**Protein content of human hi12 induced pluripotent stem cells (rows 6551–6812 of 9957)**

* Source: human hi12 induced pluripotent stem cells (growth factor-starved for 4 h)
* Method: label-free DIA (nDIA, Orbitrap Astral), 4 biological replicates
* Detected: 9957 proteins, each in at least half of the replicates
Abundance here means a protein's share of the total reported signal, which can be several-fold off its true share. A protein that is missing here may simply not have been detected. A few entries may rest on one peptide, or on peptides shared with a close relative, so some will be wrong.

| rank | gene name | accession | protein | amount (ppm) | found in |
| --- | --- | --- | --- | --- | --- |
| 6551 | EIF2AK3 | Q9NZJ5 | Eukaryotic translation initiation factor 2-alpha kinase 3 | 9.8 | 4/4 |
| 6552 | PIK3CA | P42336 | Phosphatidylinositol 4,5-bisphosphate 3-kinase catalytic subunit alpha isoform | 9.8 | 4/4 |
| 6553 | PLPP2 | O43688 | Phospholipid phosphatase 2 | 9.8 | 4/4 |
| 6554 | APC | P25054 | Adenomatous polyposis coli protein | 9.8 | 4/4 |
| 6555 | TOR2A | Q5JU69 | Torsin-2A | 9.8 | 4/4 |
| 6556 | PGPEP1 | Q9NXJ5 | Pyroglutamyl-peptidase 1 | 9.8 | 4/4 |
| 6557 | ARFGEF3 | Q5TH69 | Brefeldin A-inhibited guanine nucleotide-exchange protein 3 | 9.8 | 4/4 |
| 6558 | CENPQ | Q7L2Z9 | Centromere protein Q | 9.7 | 4/4 |
| 6559 | TRIM6 | Q9C030 | Tripartite motif-containing protein 6 | 9.7 | 4/4 |
| 6560 | GLT8D2 | Q9H1C3 | Glycosyltransferase 8 domain-containing protein 2 | 9.7 | 4/4 |
| 6561 | CSNK1G2 | P78368 | Casein kinase I isoform gamma-2 | 9.7 | 4/4 |
| 6562 | ING3 | Q9NXR8 | Inhibitor of growth protein 3 | 9.7 | 4/4 |
| 6563 | BCAP29 | Q9UHQ4 | B-cell receptor-associated protein 29 | 9.7 | 4/4 |
| 6564 | PIBF1 | Q8WXW3 | Progesterone-induced-blocking factor 1 | 9.7 | 4/4 |
| 6565 | NSMAF | Q92636 | Protein FAN | 9.7 | 4/4 |
| 6566 | ZNHIT3 | Q15649 | Zinc finger HIT domain-containing protein 3 | 9.7 | 4/4 |
| 6567 | PRKD3 | O94806 | Serine/threonine-protein kinase D3 | 9.7 | 4/4 |
| 6568 | CALCOCO1 | Q9P1Z2 | Calcium-binding and coiled-coil domain-containing protein 1 | 9.7 | 4/4 |
| 6569 | S100A2 | P29034 | Protein S100-A2 | 9.7 | 4/4 |
| 6570 | ZNF768 | Q9H5H4 | Zinc finger protein 768 | 9.7 | 4/4 |
| 6571 | CARD10 | Q9BWT7 | Caspase recruitment domain-containing protein 10 | 9.7 | 4/4 |
| 6572 | POLR1H | Q9P1U0 | DNA-directed RNA polymerase I subunit RPA12 | 9.7 | 4/4 |
| 6573 | H3-3A | P84243 | Histone H3.3 | 9.7 | 4/4 |
| 6574 | AP1S3 | Q96PC3 | AP-1 complex subunit sigma-3 | 9.7 | 4/4 |
| 6575 | PCIF1 | Q9H4Z3 | mRNA (2'-O-methyladenosine-N(6)-)-methyltransferase | 9.6 | 4/4 |
| 6576 | TRMU | O75648 | Mitochondrial tRNA-specific 2-thiouridylase 1 | 9.6 | 4/4 |
| 6577 | TADA3 | O75528 | Transcriptional adapter 3 | 9.6 | 4/4 |
| 6578 | SLC6A8 | P48029 | Sodium- and chloride-dependent creatine transporter 1 | 9.6 | 4/4 |
| 6579 | PRR14L | Q5THK1 | Protein PRR14L | 9.6 | 4/4 |
| 6580 | MAGED1 | Q9Y5V3 | Melanoma-associated antigen D1 | 9.6 | 4/4 |
| 6581 | PAFAH2 | Q99487 | Platelet-activating factor acetylhydrolase 2, cytoplasmic | 9.6 | 4/4 |
| 6582 | LRCH2 | Q5VUJ6 | Leucine-rich repeat and calponin homology domain-containing protein 2 | 9.6 | 4/4 |
| 6583 | REST | Q13127 | RE1-silencing transcription factor | 9.6 | 4/4 |
| 6584 | TDRKH | Q9Y2W6 | Tudor and KH domain-containing protein | 9.6 | 4/4 |
| 6585 | PLXNB1 | O43157 | Plexin-B1 | 9.6 | 4/4 |
| 6586 | RTTN | Q86VV8 | Rotatin | 9.6 | 4/4 |
| 6587 | SKI | P12755 | Ski oncogene | 9.6 | 4/4 |
| 6588 | MOCS1 | Q9NZB8 | Molybdenum cofactor biosynthesis protein 1 | 9.6 | 4/4 |
| 6589 | ASAP3 | Q8TDY4 | Arf-GAP with SH3 domain, ANK repeat and PH domain-containing protein 3 | 9.6 | 4/4 |
| 6590 | CNKSR2 | Q8WXI2 | Connector enhancer of kinase suppressor of ras 2 | 9.6 | 4/4 |
| 6591 | TJP3 | O95049 | Tight junction protein ZO-3 | 9.6 | 4/4 |
| 6592 | NOL12 | Q9UGY1 | Nucleolar protein 12 | 9.6 | 4/4 |
| 6593 | ZFYVE26 | Q68DK2 | Zinc finger FYVE domain-containing protein 26 | 9.6 | 4/4 |
| 6594 | PPDPF | Q9H3Y8 | Pancreatic progenitor cell differentiation and proliferation factor | 9.6 | 4/4 |
| 6595 | STAP2 | Q9UGK3 | Signal-transducing adaptor protein 2 | 9.6 | 4/4 |
| 6596 | THTPA | Q9BU02 | Thiamine-triphosphatase | 9.6 | 4/4 |
| 6597 | TANC1 | Q9C0D5 | Protein TANC1 | 9.6 | 4/4 |
| 6598 | ANKRD40 | Q6AI12 | Ankyrin repeat domain-containing protein 40 | 9.6 | 4/4 |
| 6599 | PCNT | O95613 | Pericentrin | 9.5 | 4/4 |
| 6600 | STN1 | Q9H668 | CST complex subunit STN1 | 9.5 | 4/4 |
| 6601 | DOCK2 | Q92608 | Dedicator of cytokinesis protein 2 | 9.5 | 4/4 |
| 6602 | KDM6A | O15550 | Lysine-specific demethylase 6A | 9.5 | 4/4 |
| 6603 | KDM5A | P29375 | Lysine-specific demethylase 5A | 9.5 | 4/4 |
| 6604 | LYSMD2 | Q8IV50 | LysM and putative peptidoglycan-binding domain-containing protein 2 | 9.5 | 4/4 |
| 6605 | TPST2 | O60704 | Protein-tyrosine sulfotransferase 2 | 9.5 | 4/4 |
| 6606 | NAB1 | Q13506 | NGFI-A-binding protein 1 | 9.5 | 4/4 |
| 6607 | IGSF1 | Q8N6C5 | Immunoglobulin superfamily member 1 | 9.5 | 4/4 |
| 6608 | LIMK2 | P53671 | LIM domain kinase 2 | 9.5 | 4/4 |
| 6609 | ZER1 | Q7Z7L7 | Protein zer-1 homolog | 9.5 | 4/4 |
| 6610 | IFI27L2 | Q9H2X8 | Interferon alpha-inducible protein 27-like protein 2 | 9.5 | 4/4 |
| 6611 | ACTR6 | Q9GZN1 | Actin-related protein 6 | 9.5 | 4/4 |
| 6612 | CTIF | O43310 | CBP80/20-dependent translation initiation factor | 9.5 | 4/4 |
| 6613 | LZTR1 | Q8N653 | Leucine-zipper-like transcriptional regulator 1 | 9.5 | 4/4 |
| 6614 | VPS13B | Q7Z7G8 | Intermembrane lipid transfer protein VPS13B | 9.5 | 4/4 |
| 6615 | SLC67A1 | Q96BI1 | Solute carrier family 67 member A1 | 9.5 | 4/4 |
| 6616 | EPHX3 | Q9H6B9 | Epoxide hydrolase 3 | 9.5 | 4/4 |
| 6617 | MED21 | Q13503 | Mediator of RNA polymerase II transcription subunit 21 | 9.5 | 4/4 |
| 6618 | ROBO1 | Q9Y6N7 | Roundabout homolog 1 | 9.5 | 4/4 |
| 6619 | TMEM41A | Q96HV5 | Transmembrane protein 41A | 9.5 | 4/4 |
| 6620 | L3HYPDH | Q96EM0 | Trans-3-hydroxy-L-proline dehydratase | 9.5 | 4/4 |
| 6621 | B4GALT7 | Q9UBV7 | Beta-1,4-galactosyltransferase 7 | 9.5 | 4/4 |
| 6622 | DSE | Q9UL01 | Dermatan-sulfate epimerase | 9.5 | 4/4 |
| 6623 | CENPX | A8MT69 | Centromere protein X | 9.5 | 4/4 |
| 6624 | ARMH3 | Q5T2E6 | Armadillo-like helical domain-containing protein 3 | 9.5 | 4/4 |
| 6625 | CDK5RAP2 | Q96SN8 | CDK5 regulatory subunit-associated protein 2 | 9.5 | 4/4 |
| 6626 | MYO1F | O00160 | Unconventional myosin-If | 9.5 | 4/4 |
| 6627 | SORCS1 | Q8WY21 | VPS10 domain-containing receptor SorCS1 | 9.5 | 4/4 |
| 6628 | PEX6 | Q13608 | Peroxisomal ATPase PEX6 | 9.5 | 4/4 |
| 6629 | POLQ | O75417 | DNA polymerase theta | 9.4 | 4/4 |
| 6630 | RFX5 | P48382 | DNA-binding protein RFX5 | 9.4 | 4/4 |
| 6631 | AEBP2 | Q6ZN18 | Zinc finger protein AEBP2 | 9.4 | 4/4 |
| 6632 | SUMO3 | P55854 | Small ubiquitin-related modifier 3 | 9.4 | 4/4 |
| 6633 | PPM1L | Q5SGD2 | Protein phosphatase 1L | 9.4 | 4/4 |
| 6634 | MED29 | Q9NX70 | Mediator of RNA polymerase II transcription subunit 29 | 9.4 | 4/4 |
| 6635 | CCDC85C | A6NKD9 | Coiled-coil domain-containing protein 85C | 9.4 | 4/4 |
| 6636 | NTAN1 | Q96AB6 | Protein N-terminal asparagine amidohydrolase | 9.4 | 4/4 |
| 6637 | SUPT20H | Q8NEM7 | Transcription factor SPT20 homolog | 9.4 | 4/4 |
| 6638 | PDCD7 | Q8N8D1 | Programmed cell death protein 7 | 9.4 | 4/4 |
| 6639 | FBXO28 | Q9NVF7 | F-box only protein 28 | 9.4 | 4/4 |
| 6640 | ERCC6 | Q03468 | DNA excision repair protein ERCC-6 | 9.4 | 4/4 |
| 6641 | RFLNB | Q8N5W9 | Refilin-B | 9.4 | 4/4 |
| 6642 | RSBN1L | Q6PCB5 | Lysine-specific demethylase RSBN1L | 9.4 | 4/4 |
| 6643 | MUTYH | Q9UIF7 | Adenine DNA glycosylase | 9.4 | 4/4 |
| 6644 | FANCA | O15360 | Fanconi anemia group A protein | 9.4 | 4/4 |
| 6645 | MTF2 | Q9Y483 | Metal-response element-binding transcription factor 2 | 9.4 | 4/4 |
| 6646 | DCBLD2 | Q96PD2 | Discoidin, CUB and LCCL domain-containing protein 2 | 9.4 | 4/4 |
| 6647 | PHF20L1 | A8MW92 | PHD finger protein 20-like protein 1 | 9.4 | 4/4 |
| 6648 | KCTD5 | Q9NXV2 | BTB/POZ domain-containing protein KCTD5 | 9.4 | 4/4 |
| 6649 | RBCK1 | Q9BYM8 | RanBP-type and C3HC4-type zinc finger-containing protein 1 | 9.3 | 4/4 |
| 6650 | MAPKAPK5 | Q8IW41 | MAP kinase-activated protein kinase 5 | 9.3 | 4/4 |
| 6651 | USP1 | O94782 | Ubiquitin carboxyl-terminal hydrolase 1 | 9.3 | 4/4 |
| 6652 | SLIT2 | O94813 | Slit homolog 2 protein | 9.3 | 4/4 |
| 6653 | VPS37B | Q9H9H4 | Vacuolar protein sorting-associated protein 37B | 9.3 | 4/4 |
| 6654 | KIAA0930 | Q6ICG6 | Uncharacterized protein KIAA0930 | 9.3 | 4/4 |
| 6655 | MTIF3 | Q9H2K0 | Translation initiation factor IF-3, mitochondrial | 9.3 | 4/4 |
| 6656 | RBSN | Q9H1K0 | Rabenosyn-5 | 9.3 | 4/4 |
| 6657 | EGFR | P00533 | Epidermal growth factor receptor | 9.3 | 4/4 |
| 6658 | ZC4H2 | Q9NQZ6 | Zinc finger C4H2 domain-containing protein | 9.3 | 4/4 |
| 6659 | MBLAC2 | Q68D91 | Acyl-coenzyme A thioesterase MBLAC2 | 9.3 | 4/4 |
| 6660 | PDSS1 | Q5T2R2 | All trans-polyprenyl-diphosphate synthase PDSS1 | 9.3 | 4/4 |
| 6661 | CLEC16A | Q2KHT3 | Protein CLEC16A | 9.3 | 4/4 |
| 6662 | TUSC3 | Q13454 | Dolichyl-diphosphooligosaccharide--protein glycosyltransferase subunit TUSC3 | 9.3 | 4/4 |
| 6663 | ULK3 | Q6PHR2 | Serine/threonine-protein kinase ULK3 | 9.3 | 4/4 |
| 6664 | THAP4 | Q8WY91 | Peroxynitrite isomerase THAP4 | 9.3 | 4/4 |
| 6665 | NCAM1 | P13591 | Neural cell adhesion molecule 1 | 9.3 | 4/4 |
| 6666 | TRPC4AP | Q8TEL6 | Short transient receptor potential channel 4-associated protein | 9.3 | 4/4 |
| 6667 | UPF3A | Q9H1J1 | Regulator of nonsense transcripts 3A | 9.3 | 4/4 |
| 6668 | TRNAU1AP | Q9NX07 | tRNA selenocysteine 1-associated protein 1 | 9.3 | 4/4 |
| 6669 | THAP12 | O43422 | 52 kDa repressor of the inhibitor of the protein kinase | 9.3 | 4/4 |
| 6670 | MTERF3 | Q96E29 | Transcription termination factor 3, mitochondrial | 9.3 | 4/4 |
| 6671 | ILRUN | Q9H6K1 | Protein ILRUN | 9.3 | 4/4 |
| 6672 | IGFBP3 | P17936 | Insulin-like growth factor-binding protein 3 | 9.3 | 4/4 |
| 6673 | FAM124A | Q86V42 | Protein FAM124A | 9.3 | 4/4 |
| 6674 | USB1 | Q9BQ65 | U6 snRNA phosphodiesterase 1 | 9.3 | 4/4 |
| 6675 | SECISBP2 | Q96T21 | Selenocysteine insertion sequence-binding protein 2 | 9.3 | 4/4 |
| 6676 | LPIN2 | Q92539 | Phosphatidate phosphatase LPIN2 | 9.3 | 4/4 |
| 6677 | FAM241A | Q8N8J7 | Uncharacterized protein FAM241A | 9.3 | 4/4 |
| 6678 | TUFT1 | Q9NNX1 | Tuftelin | 9.3 | 4/4 |
| 6679 | ARL6IP6 | Q8N6S5 | ADP-ribosylation factor-like protein 6-interacting protein 6 | 9.3 | 4/4 |
| 6680 | BBX | Q8WY36 | HMG box transcription factor BBX | 9.2 | 4/4 |
| 6681 | SUN2 | Q9UH99 | SUN domain-containing protein 2 | 9.2 | 4/4 |
| 6682 | EDNRB | P24530 | Endothelin receptor type B | 9.2 | 4/4 |
| 6683 | ERCC1 | P07992 | DNA excision repair protein ERCC-1 | 9.2 | 4/4 |
| 6684 | ATP9B | O43861 | Probable phospholipid-transporting ATPase IIB | 9.2 | 4/4 |
| 6685 | LIMS2 | Q7Z4I7 | LIM and senescent cell antigen-like-containing domain protein 2 | 9.2 | 4/4 |
| 6686 | MTRR | Q9UBK8 | Methionine synthase reductase | 9.2 | 4/4 |
| 6687 | ELMO1 | Q92556 | Engulfment and cell motility protein 1 | 9.2 | 4/4 |
| 6688 | TSC1 | Q92574 | Hamartin | 9.2 | 4/4 |
| 6689 | CLK3 | P49761 | Dual specificity protein kinase CLK3 | 9.2 | 4/4 |
| 6690 | AMT | P48728 | Aminomethyltransferase, mitochondrial | 9.2 | 4/4 |
| 6691 | EBAG9 | O00559 | Receptor-binding cancer antigen expressed on SiSo cells | 9.2 | 4/4 |
| 6692 | TENT2 | Q6PIY7 | Poly(A) RNA polymerase GLD2 | 9.2 | 4/4 |
| 6693 | CEL | P19835 | Bile salt-activated lipase | 9.2 | 4/4 |
| 6694 | APEX2 | Q9UBZ4 | DNA-(apurinic or apyrimidinic site) endonuclease 2 | 9.2 | 4/4 |
| 6695 | AKIRIN2 | Q53H80 | Akirin-2 | 9.2 | 4/4 |
| 6696 | PNPLA7 | Q6ZV29 | Patatin-like phospholipase domain-containing protein 7 | 9.2 | 4/4 |
| 6697 | ABL1 | P00519 | Tyrosine-protein kinase ABL1 | 9.2 | 4/4 |
| 6698 | ATF6 | P18850 | Cyclic AMP-dependent transcription factor ATF-6 alpha | 9.2 | 4/4 |
| 6699 | ANGEL2 | Q5VTE6 | Protein angel homolog 2 | 9.2 | 4/4 |
| 6700 | RAD54L2 | Q9Y4B4 | Helicase ARIP4 | 9.2 | 4/4 |
| 6701 | SMDT1 | Q9H4I9 | Essential MCU regulator, mitochondrial | 9.2 | 4/4 |
| 6702 | DPY19L3 | Q6ZPD9 | Protein C-mannosyl-transferase DPY19L3 | 9.2 | 4/4 |
| 6703 | NECTIN3 | Q9NQS3 | Nectin-3 | 9.1 | 4/4 |
| 6704 | CLCN6 | P51797 | H(+)/Cl(-) exchange transporter 6 | 9.1 | 4/4 |
| 6705 | GALNT4 | Q8N4A0 | Polypeptide N-acetylgalactosaminyltransferase 4 | 9.1 | 4/4 |
| 6706 | PRKCZ | Q05513 | Protein kinase C zeta type | 9.1 | 4/4 |
| 6707 | CSNK1G1 | Q9HCP0 | Casein kinase I isoform gamma-1 | 9.1 | 4/4 |
| 6708 | SLC25A23 | Q9BV35 | Mitochondrial adenyl nucleotide antiporter SLC25A23 | 9.1 | 4/4 |
| 6709 | ATG12 | O94817 | Ubiquitin-like protein ATG12 | 9.1 | 4/4 |
| 6710 | XPA | P23025 | DNA repair protein complementing XP-A cells | 9.1 | 4/4 |
| 6711 | TRIM47 | Q96LD4 | E3 ubiquitin-protein ligase TRIM47 | 9.1 | 4/4 |
| 6712 | WDTC1 | Q8N5D0 | WD and tetratricopeptide repeats protein 1 | 9.1 | 4/4 |
| 6713 | TLE5 | Q08117 | TLE family member 5 | 9.1 | 4/4 |
| 6714 | GSTM1 | P09488 | Glutathione S-transferase Mu 1 | 9.1 | 4/4 |
| 6715 | PRADC1 | Q9BSG0 | Protease-associated domain-containing protein 1 | 9.1 | 4/4 |
| 6716 | ANKRD40CL | Q53H64 | Putative ANKRD40 C-terminal-like protein | 9.1 | 4/4 |
| 6717 | YAE1 | Q9NRH1 | Protein YAE1 homolog | 9.1 | 4/4 |
| 6718 | GPATCH1 | Q9BRR8 | G patch domain-containing protein 1 | 9.1 | 4/4 |
| 6719 | SNX24 | Q9Y343 | Sorting nexin-24 | 9.1 | 4/4 |
| 6720 | DXO | O77932 | Decapping and exoribonuclease protein | 9.1 | 4/4 |
| 6721 | TTC14 | Q96N46 | Tetratricopeptide repeat protein 14 | 9.1 | 4/4 |
| 6722 | ARHGAP42 | A6NI28 | Rho GTPase-activating protein 42 | 9.1 | 4/4 |
| 6723 | FAM111A | Q96PZ2 | Serine protease FAM111A | 9.1 | 4/4 |
| 6724 | DEF6 | Q9H4E7 | Differentially expressed in FDCP 6 homolog | 9.1 | 4/4 |
| 6725 | PCMTD2 | Q9NV79 | Protein-L-isoaspartate O-methyltransferase domain-containing protein 2 | 9.1 | 4/4 |
| 6726 | IFT52 | Q9Y366 | Intraflagellar transport protein 52 homolog | 9.1 | 4/4 |
| 6727 | SMARCA2 | P51531 | SWI/SNF-related matrix-associated actin-dependent regulator of chromatin subfamily A member 2 | 9.1 | 4/4 |
| 6728 | C6orf118 | Q5T5N4 | Uncharacterized protein C6orf118 | 9.1 | 4/4 |
| 6729 | PRKAR1B | P31321 | cAMP-dependent protein kinase type I-beta regulatory subunit | 9.1 | 4/4 |
| 6730 | CABLES1 | Q8TDN4 | CDK5 and ABL1 enzyme substrate 1 | 9.1 | 4/4 |
| 6731 | COA1 | Q9GZY4 | Cytochrome c oxidase assembly factor 1 homolog | 9.1 | 4/4 |
| 6732 | TGFBR1 | P36897 | TGF-beta receptor type-1 | 9.1 | 4/4 |
| 6733 | CACUL1 | Q86Y37 | CDK2-associated and cullin domain-containing protein 1 | 9.1 | 4/4 |
| 6734 | CAMK1 | Q14012 | Calcium/calmodulin-dependent protein kinase type 1 | 9 | 4/4 |
| 6735 | PPP6R2 | O75170 | Serine/threonine-protein phosphatase 6 regulatory subunit 2 | 9 | 4/4 |
| 6736 | SMYD4 | Q8IYR2 | Protein-lysine N-methyltransferase SMYD4 | 9 | 4/4 |
| 6737 | DDX59 | Q5T1V6 | Probable ATP-dependent RNA helicase DDX59 | 9 | 4/4 |
| 6738 | FOXH1 | O75593 | Forkhead box protein H1 | 9 | 4/4 |
| 6739 | CA13 | Q8N1Q1 | Carbonic anhydrase 13 | 9 | 4/4 |
| 6740 | PXMP2 | Q9NR77 | Peroxisomal membrane protein 2 | 9 | 4/4 |
| 6741 | PLCB4 | Q15147 | 1-phosphatidylinositol 4,5-bisphosphate phosphodiesterase beta-4 | 9 | 4/4 |
| 6742 | ALKBH7 | Q9BT30 | Alpha-ketoglutarate-dependent dioxygenase alkB homolog 7, mitochondrial | 9 | 4/4 |
| 6743 | MAP4K2 | Q12851 | Mitogen-activated protein kinase kinase kinase kinase 2 | 9 | 4/4 |
| 6744 | TAF6L | Q9Y6J9 | TAF6-like RNA polymerase II p300/CBP-associated factor-associated factor 65 kDa subunit 6L | 9 | 4/4 |
| 6745 | STC1 | P52823 | Stanniocalcin-1 | 9 | 4/4 |
| 6746 | AJUBA | Q96IF1 | LIM domain-containing protein ajuba | 9 | 4/4 |
| 6747 | MAML1 | Q92585 | Mastermind-like protein 1 | 9 | 4/4 |
| 6748 | PTS | Q03393 | 6-pyruvoyl tetrahydrobiopterin synthase | 9 | 4/4 |
| 6749 | SAP30 | O75446 | Histone deacetylase complex subunit SAP30 | 9 | 4/4 |
| 6750 | TAF3 | Q5VWG9 | Transcription initiation factor TFIID subunit 3 | 9 | 4/4 |
| 6751 | BTBD2 | Q9BX70 | BTB/POZ domain-containing protein 2 | 9 | 4/4 |
| 6752 | MYORG | Q6NSJ0 | Myogenesis-regulating glycosidase | 9 | 4/4 |
| 6753 | ARL6 | Q9H0F7 | ADP-ribosylation factor-like protein 6 | 9 | 4/4 |
| 6754 | UBXN8 | O00124 | UBX domain-containing protein 8 | 9 | 4/4 |
| 6755 | CYP4X1 | Q8N118 | Cytochrome P450 4X1 | 9 | 4/4 |
| 6756 | DMPK | Q09013 | Myotonin-protein kinase | 9 | 4/4 |
| 6757 | CYHR1 | Q6ZMK1 | Cysteine and histidine-rich protein 1 | 9 | 4/4 |
| 6758 | FAM120C | Q9NX05 | Constitutive coactivator of PPAR-gamma-like protein 2 | 9 | 4/4 |
| 6759 | ATRN | O75882 | Attractin | 8.9 | 4/4 |
| 6760 | DIS3L | Q8TF46 | DIS3-like exonuclease 1 | 8.9 | 4/4 |
| 6761 | WBP4 | O75554 | WW domain-binding protein 4 | 8.9 | 4/4 |
| 6762 | HSPA12A | O43301 | Heat shock 70 kDa protein 12A | 8.9 | 4/4 |
| 6763 | HMGXB4 | Q9UGU5 | HMG domain-containing protein 4 | 8.9 | 4/4 |
| 6764 | ARHGEF12 | Q9NZN5 | Rho guanine nucleotide exchange factor 12 | 8.9 | 4/4 |
| 6765 | TP53 | P04637 | Cellular tumor antigen p53 | 8.9 | 4/4 |
| 6766 | FUT4 | P22083 | Alpha-(1,3)-fucosyltransferase 4 | 8.9 | 4/4 |
| 6767 | ANKRD10 | Q9NXR5 | Ankyrin repeat domain-containing protein 10 | 8.9 | 4/4 |
| 6768 | DTX3 | Q8N9I9 | Probable E3 ubiquitin-protein ligase DTX3 | 8.9 | 4/4 |
| 6769 | FGFR2 | P21802 | Fibroblast growth factor receptor 2 | 8.9 | 4/4 |
| 6770 | MMP24 | Q9Y5R2 | Matrix metalloproteinase-24 | 8.9 | 4/4 |
| 6771 | MIS12 | Q9H081 | Protein MIS12 homolog | 8.9 | 4/4 |
| 6772 | STK11IP | Q8N1F8 | Serine/threonine-protein kinase 11-interacting protein | 8.9 | 4/4 |
| 6773 | AGFG2 | O95081 | Arf-GAP domain and FG repeat-containing protein 2 | 8.9 | 4/4 |
| 6774 | ALG13 | Q9NP73 | UDP-N-acetylglucosamine transferase subunit ALG13 | 8.9 | 4/4 |
| 6775 | DGKZ | Q13574 | Diacylglycerol kinase zeta | 8.9 | 4/4 |
| 6776 | PANK2 | Q9BZ23 | Pantothenate kinase 2, mitochondrial | 8.9 | 4/4 |
| 6777 | CCDC71L | Q8N9Z2 | Coiled-coil domain-containing protein 71L | 8.9 | 4/4 |
| 6778 | UNC119 | Q13432 | Protein unc-119 homolog A | 8.9 | 4/4 |
| 6779 | R3HCC1 | Q9Y3T6 | R3H and coiled-coil domain-containing protein 1 | 8.9 | 4/4 |
| 6780 | ZNF629 | Q9UEG4 | Zinc finger protein 629 | 8.9 | 4/4 |
| 6781 | AGPAT4 | Q9NRZ5 | 1-acyl-sn-glycerol-3-phosphate acyltransferase delta | 8.9 | 4/4 |
| 6782 | INAVA | Q3KP66 | Innate immunity activator protein | 8.8 | 4/4 |
| 6783 | CXXC5 | Q7LFL8 | CXXC-type zinc finger protein 5 | 8.8 | 4/4 |
| 6784 | BCOR | Q6W2J9 | BCL-6 corepressor | 8.8 | 4/4 |
| 6785 | TMEM120A | Q9BXJ8 | Transmembrane protein 120A | 8.8 | 4/4 |
| 6786 | ARHGEF19 | Q8IW93 | Rho guanine nucleotide exchange factor 19 | 8.8 | 4/4 |
| 6787 | HNMT | P50135 | Histamine N-methyltransferase | 8.8 | 4/4 |
| 6788 | DHRS13 | Q6UX07 | Dehydrogenase/reductase SDR family member 13 | 8.8 | 4/4 |
| 6789 | ERF | P50548 | ETS domain-containing transcription factor ERF | 8.8 | 4/4 |
| 6790 | PTGES | O14684 | Prostaglandin E synthase | 8.8 | 4/4 |
| 6791 | GPSM2 | P81274 | G-protein-signaling modulator 2 | 8.8 | 3/4 |
| 6792 | ZBTB21 | Q9ULJ3 | Zinc finger and BTB domain-containing protein 21 | 8.8 | 4/4 |
| 6793 | DGAT1 | O75907 | Diacylglycerol O-acyltransferase 1 | 8.8 | 4/4 |
| 6794 | R3HDM1 | Q15032 | R3H domain-containing protein 1 | 8.8 | 4/4 |
| 6795 | BCL2L11 | O43521 | Bcl-2-like protein 11 | 8.8 | 4/4 |
| 6796 | ICE2 | Q659A1 | Little elongation complex subunit 2 | 8.8 | 4/4 |
| 6797 | FHIP2B | Q86V87 | FHF complex subunit HOOK-interacting protein 2B | 8.8 | 4/4 |
| 6798 | E2F5 | Q15329 | Transcription factor E2F5 | 8.8 | 4/4 |
| 6799 | SLC9A6 | Q92581 | Sodium/hydrogen exchanger 6 | 8.8 | 4/4 |
| 6800 | CDR2 | Q01850 | Cerebellar degeneration-related protein 2 | 8.8 | 4/4 |
| 6801 | INPP5A | Q14642 | Inositol polyphosphate-5-phosphatase A | 8.8 | 4/4 |
| 6802 | ZNF277 | Q9NRM2 | Zinc finger protein 277 | 8.8 | 4/4 |
| 6803 | CNNM4 | Q6P4Q7 | Metal transporter CNNM4 | 8.8 | 4/4 |
| 6804 | MARCHF6 | O60337 | E3 ubiquitin-protein ligase MARCHF6 | 8.8 | 4/4 |
| 6805 | LPIN1 | Q14693 | Phosphatidate phosphatase LPIN1 | 8.8 | 4/4 |
| 6806 | SAPCD2 | Q86UD0 | Suppressor APC domain-containing protein 2 | 8.8 | 4/4 |
| 6807 | FAR2 | Q96K12 | Fatty acyl-CoA reductase 2 | 8.8 | 4/4 |
| 6808 | CHMP4C | Q96CF2 | Charged multivesicular body protein 4c | 8.7 | 4/4 |
| 6809 | SDHAF2 | Q9NX18 | Succinate dehydrogenase assembly factor 2, mitochondrial | 8.7 | 4/4 |
| 6810 | CIC | Q96RK0 | Protein capicua homolog | 8.7 | 4/4 |
| 6811 | RAB11A | P62491 | Ras-related protein Rab-11A | 8.7 | 4/4 |
| 6812 | BORCS6 | Q96GS4 | BLOC-1-related complex subunit 6 | 8.7 | 4/4 |